Homo sapiens DCDC2 – Doublecortin domain-containing protein 2

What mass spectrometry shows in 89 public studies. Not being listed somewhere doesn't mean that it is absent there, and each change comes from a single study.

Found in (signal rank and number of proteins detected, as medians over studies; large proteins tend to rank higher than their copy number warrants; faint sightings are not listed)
- IGROV1 cells | no. 340 of 5200 (1 study)
- KURAMOCHI cells | no. 340 of 5100 (1 study)
- renal proximal tubular epithelial cells (Homo sapiens with BK polyomavirus) | no. 600 of 7500 (1 study)
- NIH:OVCAR-3 cells | no. 510 of 4900 (1 study)
- renal proximal tubular epithelial cells | no. 630 of 7500 (1 study)
- SW1463 cells | no. 910 of 8600 (1 study)
- semen | no. 350 of 780 (1 study)
- JHOC-5 cells | no. 1100 of 6900 (2 studies, 290 to 1900)
- kidney tubular epithelial cells | no. 1400 of 9200 (1 study)
- Merkel cell carcinoma xenograft tumor (Homo sapiens with Mus musculus) | no. 1600 of 11000 (1 study)
- SKOV3-IP1 cells | no. 1200 of 6300 (1 study)
- OVSAHO cells | no. 1100 of 5000 (1 study)
- Hep3B2.1-7 cells | no. 1400 of 6600 (1 study)
- RMG-1 cells | no. 1000 of 2500 (1 study)
- proximal tubular epithelial cells | no. 1800 of 6400 (1 study)
- RCC4 cells | no. 1800 of 6300 (1 study)
- Caco-2 cells | no. 1600 of 4500 (3 studies, 1000 to 2400)
- SK-OV-3 cells | no. 1700 of 4800 (3 studies, 260 to 3000)
- Caco-2 cells (Homo sapiens with Severe acute respiratory syndrome coronavirus 2) | no. 1900 of 5900 (2 studies, 1400 to 2400)
- Calu-3 cells (Homo sapiens with Severe acute respiratory syndrome coronavirus 2) | no. 2300 of 7400 (3 studies, 1700 to 2800)
- Calu-3 cells | no. 2400 of 7400 (2 studies, 2100 to 2800)
- colon organoids | no. 2600 of 7500 (1 study)
- HBEC3-KT cells | no. 2100 of 4600 (1 study)
- RPTEC/TERT1 cells | no. 1800 of 3300 (2 studies, 1500 to 2000)
- kidney | no. 2500 of 6400 (1 study)
- amniotic fluid cells | no. 1700 of 2700 (1 study)
- podocytes | no. 1800 of 2900 (1 study)
- MCF7 cells | no. 2600 of 6100 (4 studies, 1800 to 4800)
- LS174T cells | no. 2500 of 6000 (1 study)
- pancreatic islets | no. 2300 of 4700 (1 study)
- MCF7 and T47D cells | no. 2900 of 7400 (1 study)
- low-grade serous ovarian carcinoma cell lines | no. 2600 of 5500 (1 study)
- ovarian clear cell carcinoma cells | no. 2800 of 6100 (1 study)
- HEK293 Flp-In cells | no. 3400 of 8400 (1 study)
- kidney tubules | no. 2700 of 5000 (1 study)
- transplanted colon organoids | no. 2700 of 4700 (1 study)
- cardiac organoids | no. 2500 of 3900 (1 study)
- SNU-423 cells | no. 3300 of 6600 (1 study)
- A549 cells (Homo sapiens with Influenza A virus) | no. 3800 of 8600 (1 study)
- ovarian carcinoma | no. 2800 of 4400 (1 study)
- T-REx-293 cells | no. 4000 of 8900 (1 study)
- colon goblet cells | no. 3500 of 6800 (1 study)
- A549 cells | no. 3700 of 7400 (5 studies, 2900 to 6400)
- mammary epithelial and breast cancer cell lines | no. 3000 of 4300 (1 study)
- exocrine pancreas | no. 3800 of 6700 (1 study)
- HepG2 cells | no. 4100 of 7900 (8 studies, middle half 3200 to 5000)
- A549-ACE2 cells | no. 3700 of 6300 (1 study)
- kidney tubulointerstitium | no. 3900 of 6800 (1 study)
- A549 cells (Homo sapiens with Simian adenovirus Y25 with Severe acute respiratory syndrome coronavirus 2) | no. 3800 of 6400 (1 study)
- ovarian tumor | no. 4500 of 8900 (1 study)
- SW480 cells | no. 4400 of 7800 (2 studies, 2700 to 6100)
- Flp-In 293 cells | no. 4300 of 7700 (1 study)
- kidney cortex | no. 4200 of 6200 (1 study)
- HEK293 cells | no. 5900 of 8700 (3 studies, 4600 to 6900)
- NCI-H660 cells | no. 6400 of 9500 (1 study)

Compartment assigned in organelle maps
- cytosol | NCI-H727 cells
- microtubule cytoskeleton | HEK293 cells
- ribosome and other large protein complexes | A549 cells
- ribosome and protein complexes | A549 cells

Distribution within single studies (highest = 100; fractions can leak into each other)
- endometrium cancer cell lines 100, biliary tract cancer cell lines 69, ovary cancer cell lines 61, kidney cancer cell lines 51, down to central nervous system cancer cell lines 5
- MCF7 cells 100, LCC2 cells 52, HCC70 cells 17, HCC1954 cells 12, down to SK-BR-3 cells 9
- CAL-51 cells 100, MCF7 cells 34, T47D cells 20, HCC1143 cells 15, down to MDA-MB-157 cells 7
- Hep3B cells 100, HuH-6 cells 27, PH5CH hepatocytes 25, HepG2 cells 20, down to Huh7 cells 1
- MCF7 cells 100
- Hep3B cells 100, PH5CM-LTb1 cells 49, Huh-6 cells 27, PH5CH cells 24, down to Huh7 cells 1
- SK-OV-3 cells 100, JHOC-5 cells 84, KURAMOCHI cells 82, IGROV1 cells 72, down to OVSAHO cells 21

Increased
- STBD1 siRNA knockdown vs control siRNA [human clear cell renal cell carcinoma (ccRCC) cell line cells]: 2.1× (n=3)
- KRAS G12D vs wild-type KRAS expression [human HEK293 Flp-In T-REx cells with tetracycline-induced KRAS-APEX2 fusion]: 1.6× (n=3)
- KRAS G13D vs wild-type KRAS expression [human HEK293 Flp-In T-REx cells with tetracycline-induced KRAS-APEX2 fusion]: 2× (n=3)
- large cell neuroendocrine carcinoma vs adenocarcinoma [early-stage non-small cell lung cancer tumours]: 1.5× (n=10)
- A-83-01 vs no inhibitor, both with TGFb [human LX2 hepatic stellate cells]: 12× (n=3)
- 25% cell-free amniotic fluid vs none, both with TGFb [human LX2 hepatic stellate cells]: 6.9× (n=3)
- tamoxifen-resistant (TAMR) cells with 4-hydroxytamoxifen vs parental cells in normal medium [human MCF7 breast cancer cells]: 2.6× (n=3)
- 2% DMSO vs N2B27 medium without DMSO [human naive pluripotent stem cells differentiated in 2D culture toward trophectoderm]: 3.8×

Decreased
- PR8 wild-type influenza A virus infection vs mock [human A549 cells]: quantified only in mock (n=6)
- influenza A virus infection (18 h) vs mock [human A549 cells]: 2× (n=3)
- SARS-CoV-2 infection (24 h) vs uninfected [human A549-ACE2 cells]: 1.8× (n=2)
- doxycycline-induced EWSR1-FLI1 knockdown vs untreated [human A673 Ewing sarcoma cells with doxycycline-inducible EWSR1-FLI1 shRNA]: 3× (n=3)
- doxycycline-induced EWSR1-FLI1 knockdown vs untreated [human CHLA-10 Ewing sarcoma cells with doxycycline-inducible EWSR1-FLI1 shRNA]: 2.5× (n=3)
- doxycycline-induced EWSR1-FLI1 knockdown vs untreated [human EW-7 Ewing sarcoma cells with doxycycline-inducible EWSR1-FLI1 shRNA]: 1.8× (n=3)
- neoplastic parenchyma vs histologically healthy acinar parenchyma [microdissected parenchymal regions of pancreas from pancreatic ductal adenocarcinoma patients]: 4.4× (n=9)
- BI03058451 (1 µM, 24 h) vs DMSO [human HEK293 cells]: 1.8× (n=3)
- cycloheximide (100 µg/ml, 24 h) vs DMSO [human HEK293 cells]: 1.7× (n=3)
- CC-885 (1 µM, 24 h) vs DMSO [human HEK293 cells]: 1.7× (n=3)
- hypoxia (1% O2, 1 week) vs normoxia (21% O2) [human HEK293 wild-type cells]: 2× (n=3)
- doxycycline-induced SPG7 E409Q vs uninduced (DMSO) [human HEK cells with inducible His-tagged SPG7]: 1.5× (n=5)
- diclofenac plus interleukin-6 vs interleukin-6 alone [human HepG2 hepatoma cells]: 1.8× (n=3)
- acetaminophen vs DMSO vehicle [human HepG2 hepatoma cells]: 1.7× (n=3)
- diclofenac vs DMSO vehicle [human HepG2 hepatoma cells]: 1.9× (n=3)
- basal-out suspension culture vs Matrigel culture, both in differentiation medium for 6 days [human jejunal enteroids derived from adult stem cells]: quantified only in Matrigel enteroids (n=4)
- apical-out suspension culture vs Matrigel culture, both in differentiation medium for 6 days [human jejunal enteroids derived from adult stem cells]: quantified only in Matrigel enteroids (n=4)
- hepatocellular carcinoma vs intrahepatic cholangiocarcinoma on normal liver [fresh-frozen tumour tissue from patients with liver or bile duct cancers]: 15× (n=6)
- squamous cell carcinoma vs adenocarcinoma [early-stage non-small cell lung cancer tumours]: 1.6× (n=32)
- TGFb vs serum-free medium alone [human LX2 hepatic stellate cells]: 3.1× (n=3)
- STARD7 shRNA knockdown vs control shRNA [human MCF7 breast cancer cells]: 2.8× (n=3)
- long-term estrogen-deprived (LTED) cells in their own estrogen-free medium vs parental cells in normal medium [human MCF7 breast cancer cells]: 1.7× (n=3)
- long-term estrogen deprivation vs parental regular medium [human MCF7 breast cancer cells]: 2.1× (n=3)
- IFN-γ (48 h) vs no IFN-γ, both with negative control siRNA [human NCI-H1944 lung adenocarcinoma cells]: 2.1× (n=3)
- IFN-γ (24 h) vs no IFN-γ, both with PTP4A1 siRNA [human NCI-H1944 lung adenocarcinoma cells]: 1.5× (n=3)
- IFN-γ (48 h) vs no IFN-γ, both with PTP4A1 siRNA [human NCI-H1944 lung adenocarcinoma cells]: 1.8× (n=3)
- 500 nM decitabine vs untreated [human SKOV3-IP1 ovarian cancer cells]: 1.8× (n=3)
- hypoxia vs normoxia, both at pH 6.4 [human SW1222 colorectal cancer cells]: 2.6× (n=3)
- acidic pH 6.4 vs pH 7.4, both in hypoxia [human SW1222 colorectal cancer cells]: 2.9× (n=3)

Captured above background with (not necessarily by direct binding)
- wild-type GCase pull-down vs empty vector control [anti-FLAG pull-downs from human Flp-In T-REx HEK293 cells inducibly expressing V5-FLAG-tagged GCase or empty vector]: 4.6× (n=2)
- E326K GCase pull-down vs empty vector control [anti-FLAG pull-downs from human Flp-In T-REx HEK293 cells inducibly expressing V5-FLAG-tagged GCase or empty vector]: 4.3× (n=2)
- L444P GCase pull-down vs empty vector control [anti-FLAG pull-downs from human Flp-In T-REx HEK293 cells inducibly expressing V5-FLAG-tagged GCase or empty vector]: 3.4× (n=2)
- Flag-VHL pull-down vs control pull-down [anti-FLAG pull-downs from human RCC4 cells]: 2.9× (n=3)

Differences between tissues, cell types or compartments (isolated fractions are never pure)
- FOXJ1-positive vs FOXJ1-negative epithelium [laser-microdissected epithelial cells from human fallopian tube lesions and high-grade serous carcinoma]: 2× higher (n=25)
- HLE cells vs PH5CH hepatocytes [Homo sapiens]: 4× lower (n=3)
- KURAMOCHI vs OVSAHO cells [Homo sapiens]: 3.5× higher (n=6)
- KURAMOCHI vs NIHOVCAR3 cells [Homo sapiens]: 1.7× higher (n=6)
- KURAMOCHI vs CAOV3 cells [Homo sapiens]: 20× higher (n=6)
- islets vs exocrine tissue, non-pregnant [Homo sapiens]: 1.9× lower (n=6)

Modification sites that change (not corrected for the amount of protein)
- S270 phosphorylation (Q9UHG0): CT45 siRNA vs control siRNA, untreated [human 59M ovarian cancer cells]: 1.8× lower (n=4)
- S270 phosphorylation (Q9UHG0): CT45 siRNA vs control siRNA, carboplatin [human 59M ovarian cancer cells]: 2.1× lower (n=4)
- S270 phosphorylation (Q9UHG0): 10% serum (10 min) vs untreated [human DLD-1 cells]: 1.8× lower (n=4)
- S270 phosphorylation (Q9UHG0): cisplatin for 24 h vs untreated, V5-CT45 cells [human OVCAR5 ovarian cancer cells]: 2× higher (n=4)
- S300 phosphorylation (Q9UHG0): CT45 siRNA vs control siRNA, untreated [human 59M ovarian cancer cells]: 4× lower (n=4)
- S300 phosphorylation (Q9UHG0): 10% serum (10 min) vs untreated [human BT-474 cells]: 5.2× lower (n=4)
- S438 phosphorylation (Q9UHG0): CT45 siRNA vs control siRNA, untreated [human 59M ovarian cancer cells]: 1.6× lower (n=4)